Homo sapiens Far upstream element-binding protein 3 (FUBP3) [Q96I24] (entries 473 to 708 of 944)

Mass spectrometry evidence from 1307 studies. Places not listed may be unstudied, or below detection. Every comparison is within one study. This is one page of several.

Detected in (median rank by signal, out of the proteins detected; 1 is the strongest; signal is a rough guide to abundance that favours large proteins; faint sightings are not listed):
- iPSC-derived cardiomyocytes  rank 1100 of 4600 (8 studies, middle half 810 to 1300)
- liver spheroids  rank 1300 of 5900 (1 study)
- thyroid gland  rank 1100 of 4100 (2 studies, 860 to 1300)
- Ramos cells  rank 1100 of 4500 (5 studies, 840 to 2700)
- OE33 cells  rank 1200 of 4600 (2 studies, 1100 to 1200)
- esophagus  rank 1200 of 4600 (4 studies, 890 to 1700)
- KM12L4a cells  rank 1300 of 5600 (1 study)
- midbrain organoids  rank 1400 of 6300 (1 study)
- endothelial cells  rank 890 of 2700 (2 studies, 580 to 1200)
- maternal-fetal contact region  rank 600 of 1200 (1 study)
- H1792 cells  rank 930 of 2900 (1 study)
- glioma stem cells  rank 1500 of 7000 (3 studies, 1000 to 2000)
- breast cell lines  rank 840 of 2300 (1 study)
- dermal fibroblasts  rank 1300 of 5300 (10 studies, middle half 990 to 1400)
- melanoma tumor  rank 910 of 2700 (1 study)
- SW1990 cells  rank 1500 of 7000 (1 study)
- Huh7 xenograft tumor (Homo sapiens with Mus musculus)  rank 1200 of 4400 (1 study)
- colorectal adenoma  rank 1300 of 5200 (2 studies, 1200 to 1300)
- NB1 cells  rank 1600 of 8300 (2 studies, 1400 to 1800)
- Panc-1 cells  rank 1300 of 5600 (8 studies, middle half 1200 to 1400)
- synovial membrane  rank 1500 of 7000 (1 study)
- vertebra  rank 1300 of 5700 (1 study)
- AMO-1 cells  rank 1100 of 3900 (2 studies, 480 to 1700)
- glioblastoma stem cells  rank 960 of 2900 (2 studies, 880 to 1000)
- HEK293T cells (Homo sapiens with Human immunodeficiency virus 2)  rank 500 of 810 (1 study)
- iPSC-derived midbrain progenitor cells  rank 1400 of 6700 (1 study)
- myoblasts  rank 920 of 2700 (2 studies, 860 to 980)
- Hs 766T cells  rank 870 of 2400 (2 studies, 790 to 950)
- iPS cells  rank 1000 of 3400 (5 studies, 900 to 1400)
- olfactory neuroepithelial cells  rank 970 of 2900 (1 study)
- LNCaP cells  rank 1300 of 5000 (8 studies, middle half 1000 to 1600)
- Caki-1 cells  rank 850 of 2200 (3 studies, 810 to 860)
- lung adenocarcinoma cells  rank 1500 of 7100 (2 studies, 320 to 2700)
- cultured breast cell line  rank 1500 of 6900 (1 study)
- vertebra bone marrow  rank 1300 of 5400 (1 study)
- cartilage chondrocytes  rank 1000 of 3100 (1 study)
- endometrial organoids  rank 590 of 1100 (1 study)
- melanoma  rank 1600 of 7300 (3 studies, 1500 to 1700)
- CD4+CCR6+ T cells  rank 1300 of 5000 (1 study)
- iPSC-derived astrocytes  rank 1500 of 6800 (4 studies, 940 to 1600)
- bone marrow leukemic blasts  rank 860 of 2200 (1 study)
- Burkitt lymphoma tumor  rank 1300 of 4900 (1 study)
- SK-BR-3 cells  rank 1400 of 5600 (3 studies, 300 to 2700)
- SUP-T1 cells  rank 960 of 2700 (2 studies, 700 to 1200)
- right atrium  rank 1300 of 5200 (2 studies, 1200 to 1500)
- keratinocytes  rank 1200 of 4100 (6 studies, 360 to 1600)
- mature monocyte-derived dendritic cells (Homo sapiens with human herpesvirus 1)  rank 1100 of 3800 (1 study)
- OCI cells  rank 1000 of 2900 (1 study)
- MM.1S cells  rank 1400 of 5600 (8 studies, middle half 1200 to 1900)
- A673 cells  rank 1400 of 5900 (2 studies, 700 to 2200)
- patient-derived tumoroids  rank 1500 of 6600 (1 study)
- NCI-H2030 cells  rank 1400 of 5600 (2 studies, 1300 to 1500)
- SK-MEL-2 cells  rank 1500 of 6600 (1 study)
- iPSC-derived retinal pigment epithelium  rank 1600 of 7600 (1 study)
- 2102Ep cells  rank 1100 of 3200 (1 study)
- dental pulp stem cells  rank 1200 of 4400 (1 study)
- retinal pigment epithelium  rank 1600 of 7100 (1 study)
- microglia  rank 1600 of 7200 (1 study)
- SCC61 cells  rank 1100 of 3300 (1 study)
- HepAD38 cells  rank 1300 of 4400 (1 study)
- MDA-MB-436 cells  rank 760 of 1600 (1 study)
- granulosa cells  rank 1200 of 4000 (4 studies, 980 to 1700)
- dermal lymphatic endothelial cells  rank 1300 of 4600 (1 study)
- peripheral blood leukemia cells  rank 1400 of 5600 (3 studies, 1300 to 1400)
- pancreatic islets  rank 1300 of 4700 (3 studies, 1100 to 1600)
- BLM cells  rank 1700 of 7700 (1 study)
- pancreatic tumor  rank 1400 of 5100 (4 studies, 1200 to 2100)
- monocyte-derived mature dendritic cells (Homo sapiens with Human alphaherpesvirus 1)  rank 1200 of 3900 (1 study)
- brain  rank 1300 of 4900 (4 studies, 1100 to 2700)
- UMRC-2 cells  rank 940 of 2400 (1 study)
- RMG-1 cells  rank 970 of 2500 (1 study)
- DU145 cells  rank 1500 of 6200 (2 studies, 1100 to 1900)
- lymphoma cell lines  rank 1800 of 9100 (1 study)
- SQ20B cells  rank 1100 of 3200 (1 study)
- articular chondrocytes  rank 1600 of 7200 (1 study)
- thymus  rank 1100 of 3100 (1 study)
- AML cells  rank 1500 of 6000 (3 studies, 830 to 1800)
- GP2d cells  rank 1500 of 6200 (1 study)
- HCC1937 cells  rank 1200 of 4100 (1 study)
- A431 cells  rank 1500 of 6200 (4 studies, 490 to 2700)
- BT-474 cells  rank 1500 of 5800 (4 studies, 200 to 2100)
- CFPAC-1 cells  rank 930 of 2300 (1 study)
- BT12 cells  rank 940 of 2400 (1 study)
- bronchoalveolar lavage fluid  rank 1300 of 4600 (1 study)
- pluripotent stem cells  rank 1500 of 5600 (1 study)
- SNU-387 cells  rank 1600 of 6300 (2 studies, 1200 to 1900)
- KURAMOCHI cells  rank 1400 of 5100 (1 study)
- epithelium overlying fibroblastic foci  rank 990 of 2500 (1 study)
- iPSC-derived cardioids  rank 1300 of 4600 (1 study)
- small airway  rank 1000 of 2600 (1 study)
- jejunal enteroids  rank 1600 of 6700 (1 study)
- pelvis bone marrow  rank 1500 of 5500 (1 study)
- HEK293T cells (Homo sapiens with Human immunodeficiency virus 1)  rank 600 of 890 (1 study)
- kidney tubules  rank 1400 of 5000 (1 study)
- MKL-1 cells (Homo sapiens with Merkel cell polyomavirus)  rank 1300 of 3900 (1 study)
- PL-21 cells  rank 1500 of 5700 (1 study)
- colon organoids  rank 1200 of 3300 (3 studies, 410 to 1300)
- pelvis  rank 1500 of 5400 (1 study)
- N/TERT keratinocytes  rank 1400 of 4700 (1 study)
- skull  rank 1300 of 4200 (2 studies, 1200 to 1400)
- acute myeloid leukemia cells  rank 1300 of 4300 (1 study)
- cardiac fibroblasts  rank 1100 of 3200 (2 studies, 1000 to 1300)
- pancreatic tumor epithelium  rank 1100 of 3200 (1 study)
- lung  rank 1300 of 4000 (8 studies, middle half 1000 to 1400)
- C1R cells  rank 960 of 2200 (1 study)
- NCI-H660 cells  rank 2000 of 9500 (1 study)
- iPSC-derived dopaminergic neurons  rank 1900 of 8800 (1 study)
- 143B cells  rank 1400 of 4500 (1 study)
- liver metastasis  rank 1700 of 7000 (1 study)
- Ishikawa cells  rank 1500 of 5400 (2 studies, 1200 to 1900)
- synovial fibroblasts  rank 1300 of 4100 (2 studies)
- kidney cortex  rank 1600 of 6200 (1 study)
- PEER cells  rank 1200 of 3400 (1 study)
- RCC4 cells  rank 1700 of 6300 (1 study)
- monocyte-derived macrophages  rank 1600 of 5700 (7 studies, 1200 to 2700)
- Purkinje cells  rank 1200 of 3400 (1 study)
- JeKo-1 cells  rank 1600 of 5500 (1 study)
- diffuse intrinsic pontine glioma cells  rank 1100 of 2600 (1 study)
- iPSC-derived microglia  rank 1400 of 4800 (4 studies, 1200 to 2300)
- menstrual blood-derived mesenchymal stem cells  rank 750 of 1300 (1 study)
- aortic endothelial cells  rank 1600 of 6100 (2 studies, 1200 to 2100)
- peripheral blood mononuclear cells  rank 1600 of 5900 (5 studies, 1100 to 2700)
- BEAS-2B cells  rank 1500 of 5100 (2 studies, 1400 to 1600)
- bone marrow mesenchymal progenitor cells  rank 1200 of 3500 (1 study)
- primary hepatocytes  rank 1600 of 5400 (2 studies, 1400 to 1700)
- H4 neuroglioma cells  rank 1200 of 3500 (1 study)
- JSQ-3 cells  rank 1200 of 3300 (1 study)
- HFF-1 cells (Homo sapiens with Monkeypox virus)  rank 1200 of 3000 (1 study)
- naive B cells  rank 1200 of 3300 (2 studies, 1100 to 1400)
- alveolar type 2 epithelial cells  rank 1100 of 2600 (1 study)
- COR-L24 cells  rank 2000 of 8500 (1 study)
- cardiac organoids  rank 1600 of 5200 (2 studies, 1300 to 1800)
- cultured adipocytes  rank 1700 of 6000 (1 study)
- HFFF2 cells  rank 1800 of 6700 (1 study)
- OMM2.5 cells  rank 1200 of 3400 (1 study)
- skin organoid epidermis  rank 1800 of 7100 (1 study)
- HFF-1 cells  rank 1500 of 4700 (4 studies, 840 to 1800)
- intestinal organoid monolayers (Homo sapiens with microbial community)  rank 1700 of 6300 (1 study)
- double-positive cells  rank 1700 of 5800 (1 study)
- B cells  rank 1200 of 2900 (3 studies, 1100 to 1600)
- mammary epithelial and breast cancer cell lines  rank 1400 of 4300 (1 study)
- lung microvascular endothelial cells  rank 1500 of 4600 (1 study)
- NUGC-4 cells  rank 1100 of 2300 (1 study)
- MOLM-13 cells  rank 1500 of 4800 (4 studies, 1200 to 1800)
- interventricular septum  rank 1600 of 5400 (1 study)
- umbilical cord blood  rank 1000 of 2200 (1 study)
- nasal epithelium ALI culture  rank 1500 of 4300 (1 study)
- iPSC-derived macrophages  rank 1500 of 4500 (4 studies, 1200 to 1900)
- induced regulatory T cells  rank 1300 of 3500 (1 study)
- ME-1 cells  rank 1700 of 5800 (1 study)
- neuroepithelial stem cells  rank 1300 of 3200 (1 study)
- HPAC cells  rank 1100 of 2400 (3 studies, 720 to 1300)
- LN-229 cells  rank 1200 of 2900 (1 study)
- differentiated neural progenitor cells  rank 1700 of 5900 (1 study)
- QH cells  rank 1300 of 3500 (1 study)
- RPE1 cells  rank 1200 of 3000 (5 studies, 800 to 1400)
- chronic lymphocytic leukemia cells  rank 1400 of 3800 (3 studies, 1400 to 1900)
- T cells  rank 1400 of 3900 (6 studies, 1100 to 2000)
- exocrine pancreas  rank 1700 of 5800 (2 studies, 1600 to 1900)
- breast  rank 1700 of 5900 (3 studies, 1200 to 5000)
- activated CD4+ T cells  rank 1300 of 3400 (1 study)
- peripheral blood AML blasts  rank 1700 of 5500 (1 study)
- oral squamous cell carcinoma  rank 1500 of 4600 (1 study)
- Capan-2 cells  rank 1100 of 2400 (3 studies, 780 to 1200)
- Tig120 fibroblasts  rank 1400 of 3500 (1 study)
- pleura  rank 1700 of 5500 (1 study)
- HFE145 cells  rank 1100 of 2400 (1 study)
- germinal vesicle oocytes  rank 1800 of 6000 (1 study)
- nasal epithelium ALI culture (Homo sapiens with Severe acute respiratory syndrome coronavirus 2)  rank 1500 of 4300 (1 study)
- circulating osteoprogenitor cells  rank 1200 of 2900 (1 study)
- CD3+ T cells  rank 1300 of 3100 (1 study)
- conventional CD4+ T cells  rank 1300 of 3000 (1 study)
- LM2 cells  rank 2000 of 7400 (1 study)
- iPSC-derived neurons  rank 1900 of 6800 (6 studies, 660 to 4000)
- kidney tubulointerstitium  rank 2000 of 6800 (1 study)
- lung airway cells  rank 920 of 1500 (1 study)
- teratoma  rank 1400 of 3400 (1 study)
- CaOV3 cells  rank 1700 of 5000 (1 study)
- right atrial appendage  rank 1500 of 3900 (1 study)
- hepatic progenitor cells  rank 1400 of 3400 (1 study)
- amniotic fluid cells  rank 1200 of 2700 (1 study)
- pancreatic ductal adenocarcinoma xenograft (Homo sapiens with Mus musculus)  rank 1300 of 2800 (1 study)
- C-33 A cells  rank 890 of 1400 (1 study)
- WI-38 cells  rank 1200 of 2500 (1 study)
- neurons  rank 1800 of 5800 (1 study)
- HFFF2 cells (Homo sapiens with Human betaherpesvirus 5)  rank 2000 of 6800 (1 study)
- regulatory T cells  rank 1400 of 3100 (1 study)
- cortical plate  rank 1200 of 2600 (1 study)
- PC-3 and PC-3M cells  rank 1300 of 2600 (1 study)
- foreskin fibroblasts  rank 1300 of 3000 (3 studies, 1300 to 1600)
- skeletal muscle myotubes  rank 1400 of 3400 (2 studies, 980 to 1900)
- colon  rank 1600 of 4400 (6 studies, 640 to 2700)
- PANC-1 and stellate cell co-culture  rank 1200 of 2200 (1 study)
- stem cell-derived cardiomyocyte aggregates  rank 1600 of 4000 (1 study)
- HMEC-1 cells  rank 1400 of 3300 (1 study)
- craniopharyngioma  rank 1500 of 3600 (1 study)
- iPSC-derived midbrain dopaminergic neurons  rank 2100 of 6800 (2 studies, 1800 to 2400)
- trigeminal ganglion  rank 1200 of 2300 (1 study)
- OVSAHO cells  rank 1800 of 5000 (1 study)
- MKN45 cells  rank 1200 of 2400 (1 study)
- organotypic epidermis  rank 2100 of 6700 (1 study)
- cytotrophoblast progenitor cells  rank 1400 of 2900 (1 study)
- pancreatic ductal adenocarcinoma cells  rank 970 of 1400 (1 study)
- colorectal tumor  rank 1600 of 4000 (5 studies, 1200 to 3200)
- paraganglioma  rank 1500 of 3500 (1 study)
- CD34+ bone marrow cells  rank 1600 of 4100 (1 study)
- hepatocytes  rank 1500 of 3500 (7 studies, 1200 to 2100)
- aortic valve  rank 1600 of 3800 (1 study)
- Huh7 cells (Homo sapiens with Dengue virus)  rank 1100 of 1800 (1 study)
- lung tumor  rank 1800 of 4700 (5 studies, 900 to 2700)
- brown adipocytes  rank 1400 of 3100 (1 study)
- SK-HEP-1 cells  rank 1600 of 3600 (1 study)
- tonsil  rank 1800 of 5000 (1 study)
- thoracic aorta  rank 2200 of 6800 (1 study)
- fibroblastic foci  rank 1400 of 2700 (1 study)
- Huh-7 Lunet cells  rank 1400 of 2700 (1 study)
- dentate gyrus  rank 1800 of 4900 (1 study)
- urinary bladder  rank 1800 of 4600 (1 study)
- liver  rank 1800 of 4700 (19 studies, middle half 1600 to 2000)
- epidermis of skin equivalent  rank 1600 of 3700 (1 study)
- adrenal gland  rank 2200 of 6900 (2 studies, 1800 to 2700)
- C3A cells  rank 1600 of 3400 (1 study)
- macrophages  rank 1600 of 3600 (2 studies, 1500 to 1800)
- myotubes  rank 1400 of 2500 (3 studies, 960 to 1400)
- cholangiocytes  rank 2400 of 7500 (1 study)
- KGN cells  rank 1800 of 4100 (3 studies, 1400 to 1800)
- intestinal epithelial cell monolayers  rank 2000 of 5500 (1 study)
- CHME3 cells  rank 1700 of 3800 (1 study)
- iPSC-derived cortical neurons  rank 2000 of 5500 (2 studies, 860 to 3200)
- HepaRG cells  rank 1300 of 2200 (3 studies, 390 to 1700)
- BJ fibroblasts  rank 1400 of 2500 (1 study)
- Huh7 cells (Homo sapiens with Zika virus)  rank 1200 of 1800 (1 study)
- CD8+ T cells  rank 1400 of 2400 (2 studies, 1100 to 1600)
- monocytes  rank 1500 of 2900 (4 studies, 1000 to 1700)
- heart  rank 1700 of 3600 (2 studies, 630 to 2700)
- meninges  rank 1600 of 3100 (1 study)